5574815 (ATP-dependent RNA helicase DDX1), Aedes aegypti

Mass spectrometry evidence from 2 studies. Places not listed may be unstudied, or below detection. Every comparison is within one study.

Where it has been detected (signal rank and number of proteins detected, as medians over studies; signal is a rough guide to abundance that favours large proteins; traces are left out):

- Aag-2 cells — #580 of 1400 (1 study)
- Aag-2 cells (Aedes aegypti with Chikungunya virus) — #620 of 1300 (1 study)
- testis (Aedes aegypti with Wolbachia pipientis) — #1600 of 2400 (1 study)